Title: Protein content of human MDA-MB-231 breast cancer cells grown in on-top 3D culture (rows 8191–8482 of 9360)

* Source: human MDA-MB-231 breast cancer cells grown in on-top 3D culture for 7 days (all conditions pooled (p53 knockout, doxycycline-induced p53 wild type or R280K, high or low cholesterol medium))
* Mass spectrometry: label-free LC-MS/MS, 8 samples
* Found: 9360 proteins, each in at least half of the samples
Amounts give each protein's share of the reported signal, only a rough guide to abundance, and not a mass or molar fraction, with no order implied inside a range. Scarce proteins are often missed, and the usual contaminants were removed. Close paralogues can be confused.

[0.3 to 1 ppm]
gene,protein_name
ABCA1,Phospholipid-transporting ATPase ABCA1
ABCC5,ATP-binding cassette sub-family C member 5
ABHD2,Monoacylglycerol lipase ABHD2
ACBD4,Acyl-CoA-binding domain-containing protein 4
ACP3,Prostatic acid phosphatase
ADAM22,Disintegrin and metalloproteinase domain-containing protein 22
ADAP1,Arf-GAP with dual PH domain-containing protein 1
ADIPOR2,Adiponectin receptor protein 2
AIF1L,Allograft inflammatory factor 1-like
AKAP7,A-kinase anchor protein 7 isoform gamma
ALDH1L1,Cytosolic 10-formyltetrahydrofolate dehydrogenase
ALKBH6,Probable RNA/DNA demethylase ALKBH6
AMMECR1L,AMMECR1-like protein
ANKS3,Ankyrin repeat and SAM domain-containing protein 3
ANO1,Anoctamin-1
ARHGDIB,Rho GDP-dissociation inhibitor 2
ARHGEF3,Rho guanine nucleotide exchange factor 3
ARHGEF4,Rho guanine nucleotide exchange factor 4
ARID3A,AT-rich interactive domain-containing protein 3A
ARV1,Protein ARV1
ASPHD1,Aspartate beta-hydroxylase domain-containing protein 1
ATP4A,Potassium-transporting ATPase alpha chain 1
BCL2L2,Bcl-2-like protein 2
BRCA2,Breast cancer type 2 susceptibility protein
C1RL,Complement C1r subcomponent-like protein
C2CD3,C2 domain-containing protein 3
C4B,Complement C4-B
C9orf40,Uncharacterized protein C9orf40
C9orf72,Guanine nucleotide exchange factor C9orf72
CABLES1,CDK5 and ABL1 enzyme substrate 1
CAMK2A,Calcium/calmodulin-dependent protein kinase type II subunit alpha
CAMKMT,Calmodulin-lysine N-methyltransferase
CARD8,Caspase recruitment domain-containing protein 8
CASP5,Caspase-5
CCDC28A,Coiled-coil domain-containing protein 28A
CCHCR1,Coiled-coil alpha-helical rod protein 1
CDC7,Cell division cycle 7-related protein kinase
CDCA7L,Cell division cycle-associated 7-like protein
CDPF1,Cysteine-rich DPF motif domain-containing protein 1
CDT1,DNA replication factor Cdt1
CECR2,Chromatin remodeling regulator CECR2
CERS5,Ceramide synthase 5
CHDH,"Choline dehydrogenase, mitochondrial"
CHI3L2,Chitinase-3-like protein 2
CHN1,N-chimaerin
CHST3,Carbohydrate sulfotransferase 3
CHST7,Carbohydrate sulfotransferase 7
CISD3,"CDGSH iron-sulfur domain-containing protein 3, mitochondrial"
CLYBL,"Citramalyl-CoA lyase, mitochondrial"
CNST,Consortin
CPA4,Carboxypeptidase A4
CRTC3,CREB-regulated transcription coactivator 3
CSPP1,Centrosome and spindle pole-associated protein 1
CST4,Cystatin-S
CTF1,Cardiotrophin-1
CYP24A1,"1,25-dihydroxyvitamin D(3) 24-hydroxylase, mitochondrial"
DAGLA,Diacylglycerol lipase-alpha
DBF4,Protein DBF4 homolog A
DDO,D-aspartate oxidase
DDX11L8,Putative ATP-dependent DNA helicase DDX11-like protein 8
DDX19B,ATP-dependent RNA helicase DDX19B
DENND4B,DENN domain-containing protein 4B
DGCR2,Integral membrane protein DGCR2/IDD
DGCR6L,Protein DGCR6L
DGKQ,Diacylglycerol kinase theta
DMD,Dystrophin
DNAAF2,Protein kintoun
DOC2A,Double C2-like domain-containing protein alpha
DOLPP1,Dolichyldiphosphatase 1
DUSP22,Dual specificity protein phosphatase 22
EFCAB7,EF-hand calcium-binding domain-containing protein 7
ENTPD4,Ectonucleoside triphosphate diphosphohydrolase 4
ERAP2,Endoplasmic reticulum aminopeptidase 2
ETFRF1,Electron transfer flavoprotein regulatory factor 1
F2R,Proteinase-activated receptor 1
FA2H,Fatty acid 2-hydroxylase
FAAP100,Fanconi anemia core complex-associated protein 100
FABP6,Gastrotropin
FAM117A,Protein FAM117A
FBXO9,F-box only protein 9
FCSK,L-fucose kinase
FGD1,"FYVE, RhoGEF and PH domain-containing protein 1"
FHIP2B,FHF complex subunit HOOK-interacting protein 2B
FLRT3,Leucine-rich repeat transmembrane protein FLRT3
FMN1,Formin-1
FRS2,Fibroblast growth factor receptor substrate 2
FSD1,Fibronectin type III and SPRY domain-containing protein 1
FSTL3,Follistatin-related protein 3
GAS2L3,GAS2-like protein 3
GINS2,DNA replication complex GINS protein PSF2
GKAP1,G kinase-anchoring protein 1
GPAT2,"Glycerol-3-phosphate acyltransferase 2, mitochondrial"
GRAMD1C,Protein Aster-C
GSTO2,Glutathione S-transferase omega-2
GTDC1,tRNA-queuosine alpha-mannosyltransferase
HECA,Headcase protein homolog
HELB,DNA helicase B
HOXB13,Homeobox protein Hox-B13
HROB,Homologous recombination OB-fold protein
HS6ST1,Heparan-sulfate 6-O-sulfotransferase 1
HSD11B1,11-beta-hydroxysteroid dehydrogenase 1
ICA1,Islet cell autoantigen 1
IKZF2,Zinc finger protein Helios
IL13RA1,Interleukin-13 receptor subunit alpha-1
IQCE,IQ domain-containing protein E
ITGB3BP,Centromere protein R
JAK2,Tyrosine-protein kinase JAK2
JMJD4,2-oxoglutarate and iron-dependent oxygenase JMJD4
KCNQ5,Potassium voltage-gated channel subfamily KQT member 5
KCTD1,BTB/POZ domain-containing protein KCTD1
KDF1,Keratinocyte differentiation factor 1
KIAA1586,E3 SUMO-protein ligase KIAA1586
KIF26B,Kinesin-like protein KIF26B
KIF4B,Chromosome-associated kinesin KIF4B
KLHL29,Kelch-like protein 29
LACC1,Purine nucleoside phosphorylase LACC1
LARGE2,Xylosyl- and glucuronyltransferase LARGE2
LCAT,Phosphatidylcholine-sterol acyltransferase
LDHD,"Probable D-lactate dehydrogenase, mitochondrial"
LDLRAD3,Low-density lipoprotein receptor class A domain-containing protein 3
LHFPL2,LHFPL tetraspan subfamily member 2 protein
LIAS,"Lipoyl synthase, mitochondrial"
LPAR1,Lysophosphatidic acid receptor 1
LRFN4,Leucine-rich repeat and fibronectin type-III domain-containing protein 4
LRRK1,Leucine-rich repeat serine/threonine-protein kinase 1
LTBP2,Latent-transforming growth factor beta-binding protein 2
MACC1,Metastasis-associated in colon cancer protein 1
MAFK,Transcription factor MafK
MAMLD1,Mastermind-like domain-containing protein 1
MAP1A,Microtubule-associated protein 1A
MAP9,Microtubule-associated protein 9
MAPDA,N6-Methyl-AMP deaminase
MAST3,Microtubule-associated serine/threonine-protein kinase 3
MAST4,Microtubule-associated serine/threonine-protein kinase 4
MBOAT1,Membrane-bound glycerophospholipid O-acyltransferase 1
MDM1,Nuclear protein MDM1
MECOM,Histone-lysine N-methyltransferase MECOM
MED21,Mediator of RNA polymerase II transcription subunit 21
MEX3C,RNA-binding E3 ubiquitin-protein ligase MEX3C
MFHAS1,Malignant fibrous histiocytoma-amplified sequence 1
MGAT4A,"Alpha-1,3-mannosyl-glycoprotein 4-beta-N-acetylglucosaminyltransferase A"
MICU3,"Calcium uptake protein 3, mitochondrial"
MIGA2,Mitoguardin 2
MIIP,Migration and invasion-inhibitory protein
MINDY2,Ubiquitin carboxyl-terminal hydrolase MINDY-2
MKNK2,MAP kinase-interacting serine/threonine-protein kinase 2
MNT,Max-binding protein MNT
MOCS1,Molybdenum cofactor biosynthesis protein 1
MOSPD1,Motile sperm domain-containing protein 1
MTARC1,Mitochondrial amidoxime-reducing component 1
MTF1,Metal regulatory transcription factor 1
MYH2,Myosin-2
MYNN,Myoneurin
MYO1F,Unconventional myosin-If
NCKAP5L,Nck-associated protein 5-like
NEIL1,Endonuclease 8-like 1
NEK3,Serine/threonine-protein kinase Nek3
NEURL1,E3 ubiquitin-protein ligase NEURL1
NMU,Neuromedin-U
NUDT4B,Diphosphoinositol polyphosphate phosphohydrolase NUDT4B
OGDHL,"2-oxoglutarate dehydrogenase-like, mitochondrial"
ORAI1,Calcium release-activated calcium channel protein 1
OSBPL7,Oxysterol-binding protein-related protein 7
OTUD3,OTU domain-containing protein 3
OXLD1,Oxidoreductase-like domain-containing protein 1
P3H3,Prolyl 3-hydroxylase 3
PACC1,Proton-activated chloride channel
PANK1,Pantothenate kinase 1
PANK3,Pantothenate kinase 3
PAQR3,Progestin and adipoQ receptor family member 3
PBX1,Pre-B-cell leukemia transcription factor 1
PDE1B,"Dual specificity calcium/calmodulin-dependent 3',5'-cyclic nucleotide phosphodiesterase 1B"
PDP2,"[Pyruvate dehydrogenase [acetyl-transferring]]-phosphatase 2, mitochondrial"
PEX7,Peroxisomal targeting signal 2 receptor
PGAM4,Probable phosphoglycerate mutase 4
PICK1,PRKCA-binding protein
PIGM,"GPI alpha-1,4-mannosyltransferase I, catalytic subunit"
PJA2,E3 ubiquitin-protein ligase Praja-2
PLAAT4,Phospholipase A and acyltransferase 4
PLD6,Mitochondrial cardiolipin hydrolase
PLEK,Pleckstrin
POC1A,POC1 centriolar protein homolog A
POMZP3,POM121 and ZP3 fusion protein
PPDPF,Pancreatic progenitor cell differentiation and proliferation factor
PPRC1,Peroxisome proliferator-activated receptor gamma coactivator-related protein 1
PRADC1,Protease-associated domain-containing protein 1
PRDM11,PR domain-containing protein 11
PRKD1,Serine/threonine-protein kinase D1
PTPN18,Tyrosine-protein phosphatase non-receptor type 18
PWWP3A,PWWP domain-containing DNA repair factor 3A
RAB3IL1,Guanine nucleotide exchange factor for Rab-3A
RASSF7,Ras association domain-containing protein 7
RBM23,Probable RNA-binding protein 23
RBMS3,"RNA-binding motif, single-stranded-interacting protein 3"
RFNG,"Beta-1,3-N-acetylglucosaminyltransferase radical fringe"
RGL1,Ral guanine nucleotide dissociation stimulator-like 1
RHBDF1,Inactive rhomboid protein 1
RNASEL,2-5A-dependent ribonuclease
RNF187,E3 ubiquitin-protein ligase RNF187
RNLS,Renalase
ROBO3,Roundabout homolog 3
RTN4R,Reticulon-4 receptor
RWDD2B,RWD domain-containing protein 2B
SDHAF2,"Succinate dehydrogenase assembly factor 2, mitochondrial"
SDHD,"Succinate dehydrogenase [ubiquinone] cytochrome b small subunit, mitochondrial"
SEMA6B,Semaphorin-6B
SERPINE2,Glia-derived nexin
SGSM3,Small G protein signaling modulator 3
SH2D5,SH2 domain-containing protein 5
SH3BP5L,SH3 domain-binding protein 5-like
SIVA1,Apoptosis regulatory protein Siva
SIX4,Homeobox protein SIX4
SLC22A5,Organic cation/carnitine transporter 2
SLC25A21,Mitochondrial 2-oxodicarboxylate carrier
SLC26A11,Sodium-independent sulfate anion transporter
SLC41A1,Solute carrier family 41 member 1
SLC45A1,Proton-associated sugar transporter A
SLC6A8,Sodium- and chloride-dependent creatine transporter 1
SLC7A6,Y+L amino acid transporter 2
SOX9,Transcription factor SOX-9
SP1,Transcription factor Sp1
SPATA2,Spermatogenesis-associated protein 2
SPATA33,Spermatogenesis-associated protein 33
SPRING1,SREBP regulating gene protein
SRR,Serine racemase
ST6GALNAC4,"Alpha-N-acetyl-neuraminyl-2,3-beta-galactosyl-1,3-N-acetyl-galactosaminide alpha-2,6-sialyltransferase"
STK17B,Serine/threonine-protein kinase 17B
STRIP2,Striatin-interacting protein 2
SYT7,Synaptotagmin-7
TAF1B,TATA box-binding protein-associated factor RNA polymerase I subunit B
TBC1D31,TBC1 domain family member 31
TBCK,TBC domain-containing protein kinase-like protein
TBL1Y,F-box-like/WD repeat-containing protein TBL1Y
TCAIM,"T-cell activation inhibitor, mitochondrial"
TCEAL9,Transcription elongation factor A protein-like 9
TFCP2L1,Transcription factor CP2-like protein 1
TFDP2,Transcription factor Dp-2
THAP4,Peroxynitrite isomerase THAP4
TINF2,TERF1-interacting nuclear factor 2
TIPIN,TIMELESS-interacting protein
TMC6,Transmembrane channel-like protein 6
TMEM138,Transmembrane protein 138
TMEM175,Endosomal/lysosomal proton channel TMEM175
TMEM39B,Transmembrane protein 39B
TMOD1,Tropomodulin-1
TMTC2,Protein O-mannosyl-transferase TMTC2
TNFRSF6B,Tumor necrosis factor receptor superfamily member 6B
TNIP2,TNFAIP3-interacting protein 2
TPRN,Taperin
TRAF3IP1,TRAF3-interacting protein 1
TRAF5,TNF receptor-associated factor 5
TRIM35,E3 ubiquitin-protein ligase TRIM35
TRIM41,E3 ubiquitin-protein ligase TRIM41
TRIM9,E3 ubiquitin-protein ligase TRIM9
TRIML2,Probable E3 ubiquitin-protein ligase TRIML2
TRMT13,tRNA:m(4)X modification enzyme TRM13 homolog
TRMT44,Probable tRNA (uracil-O(2)-)-methyltransferase
TSNARE1,t-SNARE domain-containing protein 1
UBE2F,NEDD8-conjugating enzyme UBE2F
UBTD2,Ubiquitin domain-containing protein 2
UCK1,Uridine-cytidine kinase 1
ULK1,Serine/threonine-protein kinase ULK1
UQCC6,Ubiquinol-cytochrome c reductase complex assembly factor 6
USP12,Ubiquitin carboxyl-terminal hydrolase 12
WNT5B,Protein Wnt-5b
XPA,DNA repair protein complementing XP-A cells
YDJC,Carbohydrate deacetylase
YY1AP1,YY1-associated protein 1
ZBED5,Zinc finger BED domain-containing protein 5
ZBTB17,Zinc finger and BTB domain-containing protein 17
ZDHHC4,Palmitoyltransferase ZDHHC4
ZFAND5,AN1-type zinc finger protein 5
ZFP3,Zinc finger protein 3 homolog
ZFP37,Zinc finger protein 37 homolog
ZFP69,Zinc finger protein 69 homolog
ZNF16,Zinc finger protein 16
ZNF195,Zinc finger protein 195
ZNF221,Zinc finger protein 221
ZNF276,Zinc finger protein 276
ZNF385A,Zinc finger protein 385A
ZNF385B,Zinc finger protein 385B
ZNF395,Zinc finger protein 395
ZNF407,Zinc finger protein 407
ZNF414,Zinc finger protein 414
ZNF48,Zinc finger protein 48
ZNF586,Zinc finger protein 586
ZNF597,Zinc finger protein 597
ZNF618,Zinc finger protein 618
ZNF627,Zinc finger protein 627
ZNF672,Zinc finger protein 672
ZNF7,Zinc finger protein 7
ZNF850,Zinc finger protein 850